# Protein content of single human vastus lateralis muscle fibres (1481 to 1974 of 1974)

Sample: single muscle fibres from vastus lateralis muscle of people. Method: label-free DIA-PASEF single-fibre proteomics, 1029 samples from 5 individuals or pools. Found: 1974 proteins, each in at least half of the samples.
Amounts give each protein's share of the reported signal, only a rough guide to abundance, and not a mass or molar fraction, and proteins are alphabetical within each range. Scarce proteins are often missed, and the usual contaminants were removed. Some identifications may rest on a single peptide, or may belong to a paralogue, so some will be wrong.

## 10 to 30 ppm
gene name	accession	name
AARS	AARS	
AARSD1	Q9BTE6	Alanyl-tRNA editing protein Aarsd1
ABCB7	O75027	Iron-sulfur clusters transporter ABCB7, mitochondrial
ABCE1	P61221	ATP-binding cassette sub-family E member 1
ABHD5	Q8WTS1	1-acylglycerol-3-phosphate O-acyltransferase ABHD5
ABRA	Q8N0Z2	Actin-binding Rho-activating protein
ACAD9	Q9H845	Complex I assembly factor ACAD9, mitochondrial
ACSS3	Q9H6R3	Acyl-CoA synthetase short-chain family member 3, mitochondrial
ACTR2	P61160	Actin-related protein 2
ACTR3	P61158	Actin-related protein 3
ADH1B	P00325	All-trans-retinol dehydrogenase [NAD(+)] ADH1B
ADK	P55263	Adenosine kinase
ADPRHL2	ADPRHL2	
AGT	P01019	Angiotensinogen
AHCYL2	Q96HN2	Adenosylhomocysteinase 3
AHSA1	O95433	Activator of 90 kDa heat shock protein ATPase homolog 1
ANK2	Q01484	Ankyrin-2
ANP32E	Q9BTT0	Acidic leucine-rich nuclear phosphoprotein 32 family member E
ANXA4	P09525	Annexin A4
AP1B1	Q10567	AP-1 complex subunit beta-1
AP1M1	Q9BXS5	AP-1 complex subunit mu-1
AP4S1	Q9Y587	AP-4 complex subunit sigma-1
APCS	P02743	Serum amyloid P-component
APEX1	P27695	DNA repair nuclease/redox regulator APEX1
APOC3	P02656	Apolipoprotein C-III
APOE	P02649	Apolipoprotein E
ARHGAP1	Q07960	Rho GTPase-activating protein 1
ARPC2	O15144	Actin-related protein 2/3 complex subunit 2
ARPC3	O15145	Actin-related protein 2/3 complex subunit 3
ARPC5L	Q9BPX5	Actin-related protein 2/3 complex subunit 5-like protein
ASPN	Q9BXN1	Asporin
ASS1	P00966	Argininosuccinate synthase
ATL2	Q8NHH9	Atlastin-2
ATOX1	O00244	Copper transport protein ATOX1
ATP6V1G1	O75348	V-type proton ATPase subunit G 1
ATP6V1H	Q9UI12	V-type proton ATPase subunit H
ATPAF1	Q5TC12	ATP synthase mitochondrial F1 complex assembly factor 1
BAG2	O95816	BAG family molecular chaperone regulator 2
BCAM	P50895	Basal cell adhesion molecule
BCKDHA	P12694	2-oxoisovalerate dehydrogenase subunit alpha, mitochondrial
BCS1L	Q9Y276	Mitochondrial chaperone BCS1
BDH1	Q02338	D-beta-hydroxybutyrate dehydrogenase, mitochondrial
BGN	P21810	Biglycan
BNIP3	Q12983	BCL2/adenovirus E1B 19 kDa protein-interacting protein 3
BOLA2	Q9H3K6	BolA-like protein 2
BPNT1	O95861	3'(2'),5'-bisphosphate nucleotidase 1
BRE	BRE	
C10orf71	C10orf71	
C11orf73	C11orf73	
C2orf47	C2orf47	
C6orf136	Q5SQH8	Uncharacterized protein C6orf136
C8orf82	Q6P1X6	UPF0598 protein C8orf82
CACYBP	Q9HB71	Calcyclin-binding protein
CALD1	Q05682	Caldesmon
CAPZA1	P52907	F-actin-capping protein subunit alpha-1
CARS	CARS	
CARS2	Q9HA77	Probable cysteine--tRNA ligase, mitochondrial
CCAR2	Q8N163	Cell cycle and apoptosis regulator protein 2
CCDC47	Q96A33	PAT complex subunit CCDC47
CD2AP	Q9Y5K6	CD2-associated protein
CD44	P16070	CD44 antigen
CDK5	Q00535	Cyclin-dependent kinase 5
CDV3	Q9UKY7	Protein CDV3 homolog
CENPV	Q7Z7K6	Centromere protein V
CEP162	Q5TB80	Centrosomal protein of 162 kDa
CFH	P08603	Complement factor H
CHMP3	Q9Y3E7	Charged multivesicular body protein 3
CHMP4B	Q9H444	Charged multivesicular body protein 4b
CLIC1	O00299	Chloride intracellular channel protein 1
CLPB	Q9H078	Mitochondrial disaggregase
COA7	Q96BR5	Cytochrome c oxidase assembly factor 7
COL18A1	P39060	Collagen alpha-1(XVIII) chain
COL1A2	P08123	Collagen alpha-2(I) chain
COMMD3	Q9UBI1	COMM domain-containing protein 3
COPA	P53621	Coatomer subunit alpha
COPG1	Q9Y678	Coatomer subunit gamma-1
COPS6	Q7L5N1	COP9 signalosome complex subunit 6
CRIP2	P52943	Cysteine-rich protein 2
CRKL	P46109	Crk-like protein
CSK	P41240	Tyrosine-protein kinase CSK
CSNK1A1	P48729	Casein kinase I isoform alpha
CYB5B	O43169	Cytochrome b5 type B
CYGB	Q8WWM9	Cytoglobin
DAP3	P51398	Small ribosomal subunit protein mS29
DCAF7	P61962	DDB1- and CUL4-associated factor 7
DCTN3	O75935	Dynactin subunit 3
DCTN4	Q9UJW0	Dynactin subunit 4
DCUN1D1	Q96GG9	DCN1-like protein 1
DCUN1D2	Q6PH85	DCN1-like protein 2
DDRGK1	Q96HY6	DDRGK domain-containing protein 1
DDX19B	Q9UMR2	ATP-dependent RNA helicase DDX19B
DHODH	Q02127	Dihydroorotate dehydrogenase (quinone), mitochondrial
DNAJA3	Q96EY1	DnaJ homolog subfamily A member 3, mitochondrial
DNM1	Q05193	Dynamin-1
DSTN	P60981	Destrin
DUPD1	DUPD1	
DUSP23	Q9BVJ7	Dual specificity protein phosphatase 23
DYNC1LI2	O43237	Cytoplasmic dynein 1 light intermediate chain 2
ECHDC1	Q9NTX5	Ethylmalonyl-CoA decarboxylase
ECHDC3	Q96DC8	Enoyl-CoA hydratase domain-containing protein 3, mitochondrial
EEA1	Q15075	Early endosome antigen 1
EEF2K	O00418	Eukaryotic elongation factor 2 kinase
EIF1AY	O14602	Eukaryotic translation initiation factor 1A, Y-chromosomal
EIF2A	Q9BY44	Eukaryotic translation initiation factor 2A
EIF2B5	Q13144	Translation initiation factor eIF2B subunit epsilon
EIF3G	O75821	Eukaryotic translation initiation factor 3 subunit G
EIF3H	O15372	Eukaryotic translation initiation factor 3 subunit H
EIF3K	Q9UBQ5	Eukaryotic translation initiation factor 3 subunit K
EIF4B	P23588	Eukaryotic translation initiation factor 4B
EIF4E3	Q8N5X7	Eukaryotic translation initiation factor 4E type 3
EIF5B	O60841	Eukaryotic translation initiation factor 5B
EIF6	P56537	Eukaryotic translation initiation factor 6
ELAVL1	Q15717	ELAV-like protein 1
EMC1	Q8N766	ER membrane protein complex subunit 1
EMD	P50402	Emerin
EMILIN1	Q9Y6C2	EMILIN-1
EML2	O95834	Echinoderm microtubule-associated protein-like 2
ENDOG	Q14249	Endonuclease G, mitochondrial
ENSA	O43768	Alpha-endosulfine
ERAP1	Q9NZ08	Endoplasmic reticulum aminopeptidase 1
ERGIC1	Q969X5	Endoplasmic reticulum-Golgi intermediate compartment protein 1
ERO1L	ERO1L	
ESYT2	A0FGR8	Extended synaptotagmin-2
ETHE1	O95571	Persulfide dioxygenase ETHE1, mitochondrial
EZR	P15311	Ezrin
FAHD2A	Q96GK7	Oxaloacetate tautomerase FAHD2A, mitochondrial
FAM114A2	Q9NRY5	Protein FAM114A2
FAM210B	Q96KR6	Protein FAM210B, mitochondrial
FAM98A	Q8NCA5	Protein FAM98A
FBLN2	P98095	Fibulin-2
FERMT2	Q96AC1	Fermitin family homolog 2
FILIP1	Q7Z7B0	Filamin-A-interacting protein 1
FKBP4	Q02790	Peptidyl-prolyl cis-trans isomerase FKBP4
FLOT1	O75955	Flotillin-1
FN3K	Q9H479	Fructosamine-3-kinase
FYCO1	Q9BQS8	FYVE and coiled-coil domain-containing protein 1
GAA	P10253	Lysosomal alpha-glucosidase
GALK1	P51570	Galactokinase
GALM	Q96C23	Galactose mutarotase
GARS	GARS	
GCDH	Q92947	Glutaryl-CoA dehydrogenase, mitochondrial
GCLM	P48507	Glutamate--cysteine ligase regulatory subunit
GCN1L1	GCN1L1	
GHITM	Q9H3K2	Growth hormone-inducible transmembrane protein
GJC1	P36383	Gap junction gamma-1 protein
GLTP	Q9NZD2	Glycolipid transfer protein
GMPR	P36959	GMP reductase 1
GNAS	GNAS	
GPC1	P35052	Glypican-1
GPHN	Q9NQX3	Gephyrin
GPX3	P22352	Glutathione peroxidase 3
H1FX	H1FX	
H3F3A	H3F3A	
HBS1L	Q9Y450	HBS1-like protein
HDHD1	HDHD1	
HDLBP	Q00341	Vigilin
HGH1	Q9BTY7	Protein HGH1 homolog
HLA-A	P04439	HLA class I histocompatibility antigen, A alpha chain
HLA-B	P01889	HLA class I histocompatibility antigen, B alpha chain
HMBS	P08397	Porphobilinogen deaminase
HMGB2	P26583	High mobility group protein B2
HN1	HN1	
HNRNPA0	Q13151	Heterogeneous nuclear ribonucleoprotein A0
HNRNPH3	P31942	Heterogeneous nuclear ribonucleoprotein H3
HNRNPL	P14866	Heterogeneous nuclear ribonucleoprotein L
HOMER2	Q9NSB8	Homer protein homolog 2
HP1BP3	Q5SSJ5	Heterochromatin protein 1-binding protein 3
HPRT1	P00492	Hypoxanthine-guanine phosphoribosyltransferase
HSPH1	Q92598	Heat shock protein 105 kDa
HTRA2	O43464	Serine protease HTRA2, mitochondrial
HYOU1	Q9Y4L1	Hypoxia up-regulated protein 1
IGFN1	Q86VF2	Immunoglobulin-like and fibronectin type III domain-containing protein 1
INPP1	P49441	Inositol polyphosphate 1-phosphatase
IPO7	O95373	Importin-7
ISYNA1	Q9NPH2	Inositol-3-phosphate synthase 1
ITGB1BP2	Q9UKP3	Integrin beta-1-binding protein 2
ITIH1	P19827	Inter-alpha-trypsin inhibitor heavy chain H1
KBTBD12	Q3ZCT8	Kelch repeat and BTB domain-containing protein 12
KHDRBS1	Q07666	KH domain-containing, RNA-binding, signal transduction-associated protein 1
KHSRP	Q92945	Far upstream element-binding protein 2
KTN1	Q86UP2	Kinectin
LAMA4	Q16363	Laminin subunit alpha-4
LAMA5	O15230	Laminin subunit alpha-5
LAMP1	P11279	Lysosome-associated membrane glycoprotein 1
LAMTOR1	Q6IAA8	Ragulator complex protein LAMTOR1
LAMTOR3	Q9UHA4	Ragulator complex protein LAMTOR3
LASP1	Q14847	LIM and SH3 domain protein 1
LEMD2	Q8NC56	LEM domain-containing protein 2
LMO7	Q8WWI1	LIM domain only protein 7
LNPEP	Q9UIQ6	Leucyl-cystinyl aminopeptidase
LPIN1	Q14693	Phosphatidate phosphatase LPIN1
LRRFIP2	Q9Y608	Leucine-rich repeat flightless-interacting protein 2
LSM1	O15116	U6 snRNA-associated Sm-like protein LSm1
LSM6	P62312	U6 snRNA-associated Sm-like protein LSm6
LTF	P02788	Lactotransferrin
MAN2A2	P49641	Alpha-mannosidase 2x
MAP2K2	P36507	Dual specificity mitogen-activated protein kinase kinase 2
MAP2K3	P46734	Dual specificity mitogen-activated protein kinase kinase 3
MAP7D1	Q3KQU3	MAP7 domain-containing protein 1
MAPKAPK3	Q16644	MAP kinase-activated protein kinase 3
MAPRE1	Q15691	Microtubule-associated protein RP/EB family member 1
MAVS	Q7Z434	Mitochondrial antiviral-signaling protein
MBNL1	Q9NR56	Muscleblind-like protein 1
MCCC2	Q9HCC0	Methylcrotonoyl-CoA carboxylase beta chain, mitochondrial
MDP1	Q86V88	Magnesium-dependent phosphatase 1
METAP2	P50579	Methionine aminopeptidase 2
METTL26	Q96S19	Methyltransferase-like 26
METTL7A	METTL7A	
MFN2	O95140	Mitofusin-2
MIPEP	Q99797	Mitochondrial intermediate peptidase
MLYCD	O95822	Malonyl-CoA decarboxylase, mitochondrial
MME	P08473	Neprilysin
MOCS2	MOCS2	
MRPL1	Q9BYD6	Large ribosomal subunit protein uL1m
MRPL15	Q9P015	Large ribosomal subunit protein uL15m
MRPL17	Q9NRX2	Large ribosomal subunit protein bL17m
MRPL47	Q9HD33	Large ribosomal subunit protein uL29m
MRPL49	Q13405	Large ribosomal subunit protein mL49
MRPL57	Q9BQC6	Large ribosomal subunit protein mL63
MRPS14	O60783	Small ribosomal subunit protein uS14m
MRPS25	P82663	Small ribosomal subunit protein mS25
MRPS27	Q92552	Small ribosomal subunit protein mS27
MSRB2	Q9Y3D2	Methionine-R-sulfoxide reductase B2, mitochondrial
MSRB3	Q8IXL7	Methionine-R-sulfoxide reductase B3
MTAP	Q13126	S-methyl-5'-thioadenosine phosphorylase
MTDH	Q86UE4	Protein LYRIC
MTOR	P42345	Serine/threonine-protein kinase mTOR
MTX1	Q13505	Metaxin-1
MVP	Q14764	Major vault protein
MYH16	Q9H6N6	Putative uncharacterized protein MYH16
MYL9	P24844	Myosin regulatory light polypeptide 9
MYO18B	Q8IUG5	Unconventional myosin-XVIIIb
MYO1D	O94832	Unconventional myosin-Id
NAA50	Q9GZZ1	N-alpha-acetyltransferase 50
NADK2	Q4G0N4	NAD kinase 2, mitochondrial
NAGK	Q9UJ70	N-acetyl-D-glucosamine kinase
NAP1L1	P55209	Nucleosome assembly protein 1-like 1
NCSTN	Q92542	Nicastrin
NDUFAF4	Q9P032	NADH dehydrogenase [ubiquinone] 1 alpha subcomplex assembly factor 4
NDUFAF6	Q330K2	NADH dehydrogenase (ubiquinone) complex I, assembly factor 6
NEDD8	Q15843	Ubiquitin-like protein NEDD8
NEK9	Q8TD19	Serine/threonine-protein kinase Nek9
NES	P48681	Nestin
NFU1	Q9UMS0	NFU1 iron-sulfur cluster scaffold homolog, mitochondrial
NIT1	Q86X76	Deaminated glutathione amidase
NME1	P15531	Nucleoside diphosphate kinase A
NRBP1	Q9UHY1	Nuclear receptor-binding protein
NUBP1	P53384	Cytosolic Fe-S cluster assembly factor NUBP1
NUCB1	Q02818	Nucleobindin-1
NUDC	Q9Y266	Nuclear migration protein nudC
NUDT3	O95989	Diphosphoinositol polyphosphate phosphohydrolase 1
NUDT9	Q9BW91	ADP-ribose pyrophosphatase, mitochondrial
OMA1	Q96E52	Metalloendopeptidase OMA1, mitochondrial
OPTN	Q96CV9	Optineurin
OSBP	P22059	Oxysterol-binding protein 1
OSBPL6	Q9BZF3	Oxysterol-binding protein-related protein 6
PAK1	Q13153	Serine/threonine-protein kinase PAK 1
PALLD	Q8WX93	Palladin
PDXK	O00764	Pyridoxal kinase
PEA15	Q15121	Astrocytic phosphoprotein PEA-15
PELO	Q9BRX2	Protein pelota homolog
PFAS	O15067	Phosphoribosylformylglycinamidine synthase
PHYKPL	Q8IUZ5	5-phosphohydroxy-L-lysine phospho-lyase
PICALM	Q13492	Phosphatidylinositol-binding clathrin assembly protein
PITPNA	Q00169	Phosphatidylinositol transfer protein alpha isoform
PKIA	P61925	cAMP-dependent protein kinase inhibitor alpha
PLAA	Q9Y263	Phospholipase A-2-activating protein
PLG	P00747	Plasminogen
PLS3	P13797	Plastin-3
PLXDC2	Q6UX71	Plexin domain-containing protein 2
PMPCB	O75439	Mitochondrial-processing peptidase subunit beta
PNN	Q9H307	Pinin
PODXL	O00592	Podocalyxin
POFUT1	Q9H488	GDP-fucose protein O-fucosyltransferase 1
PPID	Q08752	Peptidyl-prolyl cis-trans isomerase D
PPIL1	Q9Y3C6	Peptidyl-prolyl cis-trans isomerase-like 1
PPM1A	P35813	Protein phosphatase 1A
PPME1	Q9Y570	Protein phosphatase methylesterase 1
PPP1R1A	Q13522	Protein phosphatase 1 regulatory subunit 1A
PRKAG1	P54619	5'-AMP-activated protein kinase subunit gamma-1
PRKAR1B	P31321	cAMP-dependent protein kinase type I-beta regulatory subunit
PRKCSH	P14314	Glucosidase 2 subunit beta
PRMT1	Q99873	Protein arginine N-methyltransferase 1
PRPF8	Q6P2Q9	Pre-mRNA-processing-splicing factor 8
PSMD10	O75832	26S proteasome non-ATPase regulatory subunit 10
PSMD9	O00233	26S proteasome non-ATPase regulatory subunit 9
PTER	Q96BW5	N-acetyltaurine hydrolase
PTGR1	Q14914	Prostaglandin reductase 1
PTRH2	Q9Y3E5	Peptidyl-tRNA hydrolase 2, mitochondrial
QKI	Q96PU8	KH domain-containing RNA-binding protein QKI
RAB14	P61106	Ras-related protein Rab-14
RAB5A	P20339	Ras-related protein Rab-5A
RAB5C	P51148	Ras-related protein Rab-5C
RAD23A	P54725	UV excision repair protein RAD23 homolog A
RALY	Q9UKM9	RNA-binding protein Raly
RAP2C	Q9Y3L5	Ras-related protein Rap-2c
RBBP7	Q16576	Histone-binding protein RBBP7
RBM8A	Q9Y5S9	RNA-binding protein 8A
RCN1	Q15293	Reticulocalbin-1
RCN2	Q14257	Reticulocalbin-2
RDH13	Q8NBN7	Retinol dehydrogenase 13
RHOA	P61586	Transforming protein RhoA
RHOT1	Q8IXI2	Mitochondrial Rho GTPase 1
RIC8A	Q9NPQ8	Chaperone Ric-8A
RPL10	P27635	Large ribosomal subunit protein uL16
RPL18A	Q02543	Large ribosomal subunit protein eL20
RPL23	P62829	Large ribosomal subunit protein uL14
RPL28	P46779	Large ribosomal subunit protein eL28
RPS21	P63220	Small ribosomal subunit protein eS21
RPS23	P62266	Small ribosomal subunit protein uS12
RPS24	P62847	Small ribosomal subunit protein eS24
RPS27	P42677	Small ribosomal subunit protein eS27
RPS5	P46782	Small ribosomal subunit protein uS7
RPS6	P62753	Small ribosomal subunit protein eS6
RUVBL2	Q9Y230	RuvB-like 2
SAR1A	Q9NR31	Small COPII coat GTPase SAR1A
SARS	SARS	
SCRN2	Q96FV2	Secernin-2
SDR39U1	Q9NRG7	Epimerase family protein SDR39U1
SEC22B	O75396	Vesicle-trafficking protein SEC22b
SEC24C	P53992	Protein transport protein Sec24C
Sep-02	Sep-02	
Sep-06	Sep-06	
SERPIND1	P05546	Heparin cofactor 2
SERPINF1	P36955	Pigment epithelium-derived factor
SESN1	Q9Y6P5	Sestrin-1
SET	Q01105	Protein SET
SETD7	Q8WTS6	Histone-lysine N-methyltransferase SETD7
SH3BGRL3	Q9H299	SH3 domain-binding glutamic acid-rich-like protein 3
SHMT2	P34897	Serine hydroxymethyltransferase, mitochondrial
SHOC2	Q9UQ13	Leucine-rich repeat protein SHOC-2
SIAE	Q9HAT2	Sialate O-acetylesterase
SIRT2	Q8IXJ6	NAD-dependent protein deacetylase sirtuin-2
SKP1	P63208	S-phase kinase-associated protein 1
SLC16A1	P53985	Monocarboxylate transporter 1
SLC25A24	Q6NUK1	Mitochondrial adenyl nucleotide antiporter SLC25A24
SLC25A42	Q86VD7	Mitochondrial coenzyme A transporter SLC25A42
SLC27A1	Q6PCB7	Long-chain fatty acid transport protein 1
SLC37A4	O43826	Glucose-6-phosphate exchanger SLC37A4
SMIM11	P58511	Small integral membrane protein 11
SMYD2	Q9NRG4	N-lysine methyltransferase SMYD2
SNF8	Q96H20	Vacuolar-sorting protein SNF8
SNX2	O60749	Sorting nexin-2
SOD3	P08294	Extracellular superoxide dismutase [Cu-Zn]
SPG7	Q9UQ90	Mitochondrial inner membrane m-AAA protease component paraplegin
SPRYD4	Q8WW59	SPRY domain-containing protein 4
SQSTM1	Q13501	Sequestosome-1
SSB	P05455	Lupus La protein
SSR4	P51571	Translocon-associated protein subunit delta
STAT3	P40763	Signal transducer and activator of transcription 3
STRN3	Q13033	Striatin-3
STX4	Q12846	Syntaxin-4
STX7	O15400	Syntaxin-7
SUGT1	Q9Y2Z0	Protein SGT1 homolog
SUN2	Q9UH99	SUN domain-containing protein 2
SURF4	O15260	Surfeit locus protein 4
SYNC	Q9H7C4	Syncoilin
TACC2	O95359	Transforming acidic coiled-coil-containing protein 2
TAF15	Q92804	TATA-binding protein-associated factor 2N
TATDN1	Q6P1N9	Deoxyribonuclease TATDN1
TATDN3	Q17R31	Deoxyribonuclease TATDN3
TBC1D4	O60343	TBC1 domain family member 4
TBCA	O75347	Tubulin-specific chaperone A
TBCB	Q99426	Tubulin-folding cofactor B
TBRG4	Q969Z0	FAST kinase domain-containing protein 4
TFRC	P02786	Transferrin receptor protein 1
THAP4	Q8WY91	Peroxynitrite isomerase THAP4
THEM6	Q8WUY1	Protein THEM6
THTPA	Q9BU02	Thiamine-triphosphatase
TIMM21	Q9BVV7	Mitochondrial import inner membrane translocase subunit Tim21
TIMM8A	O60220	Mitochondrial import inner membrane translocase subunit Tim8 A
TKT	P29401	Transketolase
TMCO1	Q9UM00	Calcium load-activated calcium channel
TMED9	Q9BVK6	Transmembrane emp24 domain-containing protein 9
TMEM126A	Q9H061	Transmembrane protein 126A
TMPO	TMPO	
TMSB4X	P62328	Thymosin beta-4
TMX1	Q9H3N1	Thioredoxin-related transmembrane protein 1
TNPO1	Q92973	Transportin-1
TNXB	P22105	Tenascin-X
TPD52	P55327	Tumor protein D52
TPD52L1	Q16890	Tumor protein D53
TPM4	P67936	Tropomyosin alpha-4 chain
TPPP	O94811	Tubulin polymerization-promoting protein
TRIM21	P19474	E3 ubiquitin-protein ligase TRIM21
TRIM25	Q14258	E3 ubiquitin/ISG15 ligase TRIM25
TSFM	P43897	Elongation factor Ts, mitochondrial
TSG101	Q99816	Tumor susceptibility gene 101 protein
TUBB2A	Q13885	Tubulin beta-2A chain
TUBB3	Q13509	Tubulin beta-3 chain
TUBGCP5	Q96RT8	Gamma-tubulin complex component 5
U2AF2	P26368	Splicing factor U2AF 65 kDa subunit
UBE3A	Q05086	Ubiquitin-protein ligase E3A
UBE3C	Q15386	Ubiquitin-protein ligase E3C
UBE4A	Q14139	Ubiquitin conjugation factor E4 A
UBR3	Q6ZT12	E3 ubiquitin-protein ligase UBR3
UBR4	Q5T4S7	E3 ubiquitin-protein ligase UBR4
UBTF	P17480	Nucleolar transcription factor 1
UFL1	O94874	E3 UFM1-protein ligase 1
UQCC1	Q9NVA1	Ubiquinol-cytochrome c reductase complex assembly factor 1
UQCC2	Q9BRT2	Ubiquinol-cytochrome c reductase complex assembly factor 2
UROD	P06132	Uroporphyrinogen decarboxylase
VAT1	Q99536	Synaptic vesicle membrane protein VAT-1 homolog
VPS13C	Q709C8	Intermembrane lipid transfer protein VPS13C
VPS33A	Q96AX1	Vacuolar protein sorting-associated protein 33A
VPS45	Q9NRW7	Vacuolar protein sorting-associated protein 45
YARS2	Q9Y2Z4	Tyrosine--tRNA ligase, mitochondrial
YBX1	P67809	Y-box-binding protein 1
ZADH2	ZADH2	
ZBTB8OS	Q8IWT0	Protein archease
ZW10	O43264	Centromere/kinetochore protein zw10 homolog
ZYX	Q15942	Zyxin

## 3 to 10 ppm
gene	protein id	description
ABLIM1	O14639	Actin-binding LIM protein 1
ACAT2	Q9BWD1	Acetyl-CoA acetyltransferase, cytosolic
ACSF3	Q4G176	Malonate--CoA ligase ACSF3, mitochondrial
ACYP1	P07311	Acylphosphatase-1
ADAL	ADAL	
ATP2B1	P20020	Plasma membrane calcium-transporting ATPase 1
BCAT2	O15382	Branched-chain-amino-acid aminotransferase, mitochondrial
BCCIP	Q9P287	BRCA2 and CDKN1A-interacting protein
BPHL	Q86WA6	Serine hydrolase BPHL
CARHSP1	Q9Y2V2	Calcium-regulated heat-stable protein 1
CLINT1	Q14677	Clathrin interactor 1
COPB1	P53618	Coatomer subunit beta
CORO1C	Q9ULV4	Coronin-1C
COX20	Q5RI15	Cytochrome c oxidase assembly protein COX20, mitochondrial
DDAH2	O95865	Putative hydrolase DDAH2
DNAJB5	O75953	DnaJ homolog subfamily B member 5
DRG1	Q9Y295	Developmentally-regulated GTP-binding protein 1
DUSP27	DUSP27	
DYRK1A	Q13627	Dual specificity tyrosine-phosphorylation-regulated kinase 1A
EHD4	Q9H223	EH domain-containing protein 4
EMC2	Q15006	ER membrane protein complex subunit 2
EPB41	P11171	Protein 4.1
EPB42	P16452	Protein 4.2
FAM210A	Q96ND0	Protein FAM210A
FBL	P22087	rRNA 2'-O-methyltransferase fibrillarin
FRMD3	A2A2Y4	FERM domain-containing protein 3
GADD45GIP1	Q8TAE8	Large ribosomal subunit protein mL64
GMPPA	Q96IJ6	Mannose-1-phosphate guanylyltransferase regulatory subunit alpha
GUF1	Q8N442	Translation factor GUF1, mitochondrial
HEBP1	Q9NRV9	Heme-binding protein 1
HNRNPF	P52597	Heterogeneous nuclear ribonucleoprotein F
HSPA12B	Q96MM6	Heat shock 70 kDa protein 12B
HSPBP1	Q9NZL4	Hsp70-binding protein 1
ILF3	Q12906	Interleukin enhancer-binding factor 3
LACTB2	Q53H82	Endoribonuclease LACTB2
LGALS3BP	Q08380	Galectin-3-binding protein
MAPK1IP1L	Q8NDC0	MAPK-interacting and spindle-stabilizing protein-like
MFN1	Q8IWA4	Mitofusin-1
MRPL11	Q9Y3B7	Large ribosomal subunit protein uL11m
MRPS35	P82673	Small ribosomal subunit protein mS35
NCKAP1	Q9Y2A7	Nck-associated protein 1
NDUFAF3	Q9BU61	NADH dehydrogenase [ubiquinone] 1 alpha subcomplex assembly factor 3
NDUFAF7	Q7L592	Protein arginine methyltransferase NDUFAF7, mitochondrial
NSUN2	Q08J23	RNA cytosine C(5)-methyltransferase NSUN2
NUBPL	Q8TB37	Iron-sulfur cluster transfer protein NUBPL
OSBPL1A	Q9BXW6	Oxysterol-binding protein-related protein 1
OXSM	Q9NWU1	3-oxoacyl-[acyl-carrier-protein] synthase, mitochondrial
PALMD	Q9NP74	Palmdelphin
PDK4	Q16654	[Pyruvate dehydrogenase (acetyl-transferring)] kinase isozyme 4, mitochondrial
PIP4K2B	P78356	Phosphatidylinositol 5-phosphate 4-kinase type-2 beta
PON1	P27169	Serum paraoxonase/arylesterase 1
PPP6R3	Q5H9R7	Serine/threonine-protein phosphatase 6 regulatory subunit 3
PRKCQ	Q04759	Protein kinase C theta type
PSME3	P61289	Proteasome activator complex subunit 3
PTP4A1	Q93096	Protein tyrosine phosphatase type IVA 1
RABEP1	Q15276	Rab GTPase-binding effector protein 1
RCSD1	Q6JBY9	CapZ-interacting protein
RER1	O15258	Protein RER1
RNF170	Q96K19	E3 ubiquitin-protein ligase RNF170
SF3B2	Q13435	Splicing factor 3B subunit 2
SH3BGRL	O75368	Adapter SH3BGRL
SNAP29	O95721	Synaptosomal-associated protein 29
SNCA	P37840	Alpha-synuclein
SNRPA1	P09661	U2 small nuclear ribonucleoprotein A'
SNX3	O60493	Sorting nexin-3
SPAG7	O75391	Sperm-associated antigen 7
SRPRB	Q9Y5M8	Signal recognition particle receptor subunit beta
SYNE2	Q8WXH0	Nesprin-2
THOP1	P52888	Thimet oligopeptidase
TPRKB	Q9Y3C4	EKC/KEOPS complex subunit TPRKB
TTC37	TTC37	
TYMP	P19971	Thymidine phosphorylase
UBQLN4	Q9NRR5	Ubiquilin-4
VAMP3	Q15836	Vesicle-associated membrane protein 3
VAMP5	O95183	Vesicle-associated membrane protein 5
VBP1	P61758	Prefoldin subunit 3
VPS13A	Q96RL7	Intermembrane lipid transfer protein VPS13A
VPS13D	Q5THJ4	Intermembrane lipid transfer protein VPS13D
VPS29	Q9UBQ0	Vacuolar protein sorting-associated protein 29
VTA1	Q9NP79	Vacuolar protein sorting-associated protein VTA1 homolog
VWA1	Q6PCB0	von Willebrand factor A domain-containing protein 1
WDR44	Q5JSH3	WD repeat-containing protein 44